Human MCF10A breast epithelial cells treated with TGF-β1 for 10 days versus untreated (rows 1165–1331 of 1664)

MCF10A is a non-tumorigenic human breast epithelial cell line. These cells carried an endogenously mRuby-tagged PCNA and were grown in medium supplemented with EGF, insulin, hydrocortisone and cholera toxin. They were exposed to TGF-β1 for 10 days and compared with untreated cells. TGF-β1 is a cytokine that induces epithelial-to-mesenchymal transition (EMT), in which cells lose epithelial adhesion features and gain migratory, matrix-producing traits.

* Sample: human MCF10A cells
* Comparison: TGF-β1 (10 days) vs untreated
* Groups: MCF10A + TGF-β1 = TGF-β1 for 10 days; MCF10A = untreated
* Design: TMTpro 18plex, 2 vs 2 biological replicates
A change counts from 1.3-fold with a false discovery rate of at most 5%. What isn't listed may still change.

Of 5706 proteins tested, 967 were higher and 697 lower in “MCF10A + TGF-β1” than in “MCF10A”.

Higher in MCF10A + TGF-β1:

| gene | accession | description | factor |
| --- | --- | --- | --- |
| DENND2D | Q9H6A0 | DENN domain-containing protein 2D | 1.4× |
| TRAPPC6B | Q86SZ2 | Trafficking protein particle complex subunit 6B | 1.4× |
| DPY19L1 | Q2PZI1 | Protein C-mannosyl-transferase DPY19L1 | 1.4× |
| TBC1D10B | Q4KMP7 | TBC1 domain family member 10B | 1.4× |
| OSBP | P22059 | Oxysterol-binding protein 1 | 1.4× |
| TPD52L2 | O43399 | Tumor protein D54 | 1.4× |
| FAM114A2 | Q9NRY5 | Protein FAM114A2 | 1.4× |
| COLGALT1 | Q8NBJ5 | Procollagen galactosyltransferase 1 | 1.4× |
| GLCE | O94923 | D-glucuronyl C5-epimerase | 1.4× |
| ITGA2 | P17301 | Integrin alpha-2 | 1.4× |
| MAN2B2 | Q9Y2E5 | Epididymis-specific alpha-mannosidase | 1.4× |
| RNF121 | Q9H920 | E3 ubiquitin ligase RNF121 | 1.4× |
| VAV2 | P52735 | Guanine nucleotide exchange factor VAV2 | 1.4× |
| ARL3 | P36405 | ADP-ribosylation factor-like protein 3 | 1.4× |
| KIF3B | O15066 | Kinesin-like protein KIF3B | 1.4× |
| DAD1 | P61803 | Dolichyl-diphosphooligosaccharide--protein glycosyltransferase subunit DAD1 | 1.4× |
| KIF18A | Q8NI77 | Kinesin-like protein KIF18A | 1.4× |
| RDH11 | Q8TC12 | Retinol dehydrogenase 11 | 1.4× |
| PPFIBP1 | Q86W92 | Liprin-beta-1 | 1.4× |
| PRKACA | P17612 | cAMP-dependent protein kinase catalytic subunit alpha | 1.4× |
| CMAS | Q8NFW8 | N-acylneuraminate cytidylyltransferase | 1.4× |
| DHRS7 | Q9Y394 | Dehydrogenase/reductase SDR family member 7 | 1.4× |
| ACTBL2 | Q562R1 | Beta-actin-like protein 2 | 1.4× |
| HIP1 | O00291 | Huntingtin-interacting protein 1 | 1.4× |
| DCTN4 | Q9UJW0 | Dynactin subunit 4 | 1.4× |
| ANXA6 | P08133 | Annexin A6 | 1.4× |
| PXN | P49023 | Paxillin | 1.4× |
| H6PD | O95479 | GDH/6PGL endoplasmic bifunctional protein | 1.4× |
| SEPTIN10 | Q9P0V9 | Septin-10 | 1.4× |
| VPS39 | Q96JC1 | Vam6/Vps39-like protein | 1.4× |
| FAF2 | Q96CS3 | FAS-associated factor 2 | 1.4× |
| CDK5 | Q00535 | Cyclin-dependent kinase 5 | 1.4× |
| GOLT1B | Q9Y3E0 | Vesicle transport protein GOT1B | 1.4× |
| RAB5B | P61020 | Ras-related protein Rab-5B | 1.4× |
| RASA1 | P20936 | Ras GTPase-activating protein 1 | 1.4× |
| FHOD1 | Q9Y613 | FH1/FH2 domain-containing protein 1 | 1.4× |
| SCFD1 | Q8WVM8 | Sec1 family domain-containing protein 1 | 1.4× |
| UEVLD | Q8IX04 | Ubiquitin-conjugating enzyme E2 variant 3 | 1.4× |
| MYO9B | Q13459 | Unconventional myosin-IXb | 1.4× |
| WDR72 | Q3MJ13 | WD repeat-containing protein 72 | 1.4× |
| DNAJC1 | Q96KC8 | DnaJ homolog subfamily C member 1 | 1.4× |
| MLXIP | Q9HAP2 | MLX-interacting protein | 1.4× |
| ANXA8 | P13928 | Annexin A8 | 1.4× |
| NDST1 | P52848 | Bifunctional heparan sulfate N-deacetylase/N-sulfotransferase 1 | 1.4× |
| MLEC | Q14165 | Malectin | 1.4× |
| STX7 | O15400 | Syntaxin-7 | 1.4× |
| PLD3 | Q8IV08 | 5'-3' exonuclease PLD3 | 1.4× |
| RAB23 | Q9ULC3 | Ras-related protein Rab-23 | 1.4× |
| EIF4A2 | Q14240 | Eukaryotic initiation factor 4A-II | 1.4× |
| LMAN2L | Q9H0V9 | VIP36-like protein | 1.4× |
| AKR1C2 | P52895 | Aldo-keto reductase family 1 member C2 | 1.4× |
| SCRN1 | Q12765 | Secernin-1 | 1.4× |
| TPBG | Q13641 | Trophoblast glycoprotein | 1.4× |
| PTGR1 | Q14914 | Prostaglandin reductase 1 | 1.4× |
| WARS1 | P23381 | Tryptophan--tRNA ligase, cytoplasmic | 1.4× |
| ARCN1 | P48444 | Coatomer subunit delta | 1.4× |
| RTL8C | A6ZKI3 | Retrotransposon Gag-like protein 8C | 1.4× |
| SIPA1L3 | O60292 | Signal-induced proliferation-associated 1-like protein 3 | 1.4× |
| WDR1 | O75083 | WD repeat-containing protein 1 | 1.4× |
| SSR1 | P43307 | Translocon-associated protein subunit alpha | 1.4× |
| MAP4 | P27816 | Microtubule-associated protein 4 | 1.4× |
| CLTC | Q00610 | Clathrin heavy chain 1 | 1.4× |
| DCTN1 | Q14203 | Dynactin subunit 1 | 1.4× |
| TSC22D1 | Q15714 | TSC22 domain family protein 1 | 1.4× |
| LDLR | P01130 | Low-density lipoprotein receptor | 1.4× |
| SEC24C | P53992 | Protein transport protein Sec24C | 1.4× |
| HOMER3 | Q9NSC5 | Homer protein homolog 3 | 1.4× |
| TCEAL5 | Q5H9L2 | Transcription elongation factor A protein-like 5 | 1.4× |
| ADD1 | P35611 | Alpha-adducin | 1.4× |
| UGGT1 | Q9NYU2 | UDP-glucose:glycoprotein glucosyltransferase 1 | 1.4× |
| PDZK1P1 | A8MUH7 | Putative PDZ domain-containing protein PDZK1P1 | 1.4× |
| COL7A1 | Q02388 | Collagen alpha-1(VII) chain | 1.4× |
| GOLGA4 | Q13439 | Golgin subfamily A member 4 | 1.4× |
| CBL | P22681 | E3 ubiquitin-protein ligase CBL | 1.4× |
| PARP4 | Q9UKK3 | Protein mono-ADP-ribosyltransferase PARP4 | 1.4× |
| KANK2 | Q63ZY3 | KN motif and ankyrin repeat domain-containing protein 2 | 1.4× |
| CDC42BPB | Q9Y5S2 | Serine/threonine-protein kinase MRCK beta | 1.4× |
| MYD88 | Q99836 | Myeloid differentiation primary response protein MyD88 | 1.4× |
| KLHL22 | Q53GT1 | Kelch-like protein 22 | 1.4× |
| PHLDB2 | Q86SQ0 | Pleckstrin homology-like domain family B member 2 | 1.4× |
| PLEC | Q15149 | Plectin | 1.4× |
| RAB2A | P61019 | Ras-related protein Rab-2A | 1.4× |
| LPGAT1 | Q92604 | Acyl-CoA:lysophosphatidylglycerol acyltransferase 1 | 1.4× |
| SNX25 | Q9H3E2 | Sorting nexin-25 | 1.4× |

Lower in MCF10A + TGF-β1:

| gene name | accession | name | factor |
| --- | --- | --- | --- |
| TPX2 | Q9ULW0 | Targeting protein for Xklp2 | 1.3× |
| IL18 | Q14116 | Interleukin-18 | 1.3× |
| FAM98B | Q52LJ0 | Protein FAM98B | 1.3× |
| BZW2 | Q9Y6E2 | eIF5-mimic protein 1 | 1.3× |
| PPID | Q08752 | Peptidyl-prolyl cis-trans isomerase D | 1.3× |
| CHCHD4 | Q8N4Q1 | Mitochondrial intermembrane space import and assembly protein 40 | 1.3× |
| EBNA1BP2 | Q99848 | Probable rRNA-processing protein EBP2 | 1.3× |
| NEDD4L | Q96PU5 | E3 ubiquitin-protein ligase NEDD4-like | 1.3× |
| PRORP | O15091 | Mitochondrial ribonuclease P catalytic subunit | 1.3× |
| EED | O75530 | Polycomb protein EED | 1.3× |
| UMPS | P11172 | Uridine 5'-monophosphate synthase | 1.3× |
| EPHA2 | P29317 | Ephrin type-A receptor 2 | 1.3× |
| RBM18 | Q96H35 | Probable RNA-binding protein 18 | 1.3× |
| RRP12 | Q5JTH9 | RRP12-like protein | 1.3× |
| GNL2 | Q13823 | Nucleolar GTP-binding protein 2 | 1.3× |
| MED22 | Q15528 | Mediator of RNA polymerase II transcription subunit 22 | 1.3× |
| NPM1 | P06748 | Nucleophosmin | 1.3× |
| TOMM7 | Q9P0U1 | Mitochondrial import receptor subunit TOM7 homolog | 1.3× |
| DKC1 | O60832 | H/ACA ribonucleoprotein complex subunit DKC1 | 1.3× |
| AFG3L2 | Q9Y4W6 | Mitochondrial inner membrane m-AAA protease component AFG3L2 | 1.3× |
| POLE4 | Q9NR33 | DNA polymerase epsilon subunit 4 | 1.3× |
| ERAL1 | O75616 | GTPase Era, mitochondrial | 1.3× |
| MRPS34 | P82930 | Small ribosomal subunit protein mS34 | 1.3× |
| SCO1 | O75880 | Protein SCO1 homolog, mitochondrial | 1.3× |
| NUP35 | Q8NFH5 | Nucleoporin NUP35 | 1.3× |
| PTGES2 | Q9H7Z7 | Prostaglandin E synthase 2 | 1.3× |
| NAA50 | Q9GZZ1 | N-alpha-acetyltransferase 50 | 1.3× |
| NXN | Q6DKJ4 | Nucleoredoxin | 1.3× |
| WDHD1 | O75717 | WD repeat and HMG-box DNA-binding protein 1 | 1.3× |
| MTERF4 | Q7Z6M4 | Transcription termination factor 4, mitochondrial | 1.3× |
| GTF3C2 | Q8WUA4 | General transcription factor 3C polypeptide 2 | 1.3× |
| CBX4 | O00257 | E3 SUMO-protein ligase CBX4 | 1.3× |
| MRPL24 | Q96A35 | Large ribosomal subunit protein uL24m | 1.3× |
| CNBP | P62633 | CCHC-type zinc finger nucleic acid binding protein | 1.3× |
| FASTKD5 | Q7L8L6 | FAST kinase domain-containing protein 5, mitochondrial | 1.3× |
| NUDT15 | Q9NV35 | Nucleotide triphosphate diphosphatase NUDT15 | 1.3× |
| DNAJC2 | Q99543 | DnaJ homolog subfamily C member 2 | 1.3× |
| ZNHIT2 | Q9UHR6 | Zinc finger HIT domain-containing protein 2 | 1.3× |
| BEND3 | Q5T5X7 | BEN domain-containing protein 3 | 1.3× |
| SOD1 | P00441 | Superoxide dismutase [Cu-Zn] | 1.3× |
| ISOC2 | Q96AB3 | Isochorismatase domain-containing protein 2 | 1.3× |
| FRG1 | Q14331 | Protein FRG1 | 1.3× |
| CDK8 | P49336 | Cyclin-dependent kinase 8 | 1.3× |
| UTP4 | Q969X6 | U3 small nucleolar RNA-associated protein 4 homolog | 1.3× |
| GTF3C1 | Q12789 | General transcription factor 3C polypeptide 1 | 1.3× |
| PPM1G | O15355 | Protein phosphatase 1G | 1.3× |
| NSA2 | O95478 | Ribosome biogenesis protein NSA2 homolog | 1.3× |
| MRPL21 | Q7Z2W9 | Large ribosomal subunit protein bL21m | 1.3× |
| MET | P08581 | Hepatocyte growth factor receptor | 1.3× |
| MPV17L2 | Q567V2 | Mpv17-like protein 2 | 1.3× |
| FBL | P22087 | rRNA 2'-O-methyltransferase fibrillarin | 1.3× |
| MED28 | Q9H204 | Mediator of RNA polymerase II transcription subunit 28 | 1.3× |
| LSM2 | Q9Y333 | U6 snRNA-associated Sm-like protein LSm2 | 1.3× |
| SUCLA2 | Q9P2R7 | Succinate--CoA ligase [ADP-forming] subunit beta, mitochondrial | 1.3× |
| GNA15 | P30679 | Guanine nucleotide-binding protein subunit alpha-15 | 1.3× |
| OMA1 | Q96E52 | Metalloendopeptidase OMA1, mitochondrial | 1.3× |
| NT5DC1 | Q5TFE4 | 5'-nucleotidase domain-containing protein 1 | 1.3× |
| DNAJA3 | Q96EY1 | DnaJ homolog subfamily A member 3, mitochondrial | 1.3× |
| BRD3 | Q15059 | Bromodomain-containing protein 3 | 1.3× |
| CLPX | O76031 | ATP-dependent clpX-like chaperone, mitochondrial | 1.3× |
| ACSF3 | Q4G176 | Malonate--CoA ligase ACSF3, mitochondrial | 1.3× |
| EXOSC5 | Q9NQT4 | Exosome complex component RRP46 | 1.3× |
| PTPN6 | P29350 | Tyrosine-protein phosphatase non-receptor type 6 | 1.3× |
| NOP9 | Q86U38 | Nucleolar protein 9 | 1.3× |
| ADISSP | Q9GZN8 | Adipose-secreted signaling protein | 1.3× |
| ARHGEF5 | Q12774 | Rho guanine nucleotide exchange factor 5 | 1.3× |
| BAIAP2 | Q9UQB8 | BAR/IMD domain-containing adapter protein 2 | 1.3× |
| CKAP2 | Q8WWK9 | Cytoskeleton-associated protein 2 | 1.3× |
| MIEF1 | L0R8F8 | Mitochondrial ribosome and complex I assembly factor AltMIEF1 | 1.3× |
| ABCE1 | P61221 | ATP-binding cassette sub-family E member 1 | 1.3× |
| MTPAP | Q9NVV4 | Poly(A) RNA polymerase, mitochondrial | 1.3× |
| KCTD12 | Q96CX2 | BTB/POZ domain-containing protein KCTD12 | 1.3× |
| SSBP1 | Q04837 | Single-stranded DNA-binding protein, mitochondrial | 1.3× |
| MRPS18C | Q9Y3D5 | Small ribosomal subunit protein bS18m | 1.3× |
| STK26 | Q9P289 | Serine/threonine-protein kinase 26 | 1.3× |
| MRPL11 | Q9Y3B7 | Large ribosomal subunit protein uL11m | 1.3× |
| COX15 | Q7KZN9 | Heme A synthase COX15 | 1.3× |
| DDX51 | Q8N8A6 | ATP-dependent RNA helicase DDX51 | 1.3× |
| RAD51C | O43502 | DNA repair protein RAD51 homolog 3 | 1.3× |
| POLR1G | O15446 | DNA-directed RNA polymerase I subunit RPA34 | 1.3× |
| ATP5F1D | P30049 | ATP synthase F(1) complex subunit delta, mitochondrial | 1.3× |
| MRPL12 | P52815 | Large ribosomal subunit protein bL12m | 1.3× |
| MRPL44 | Q9H9J2 | Large ribosomal subunit protein mL44 | 1.3× |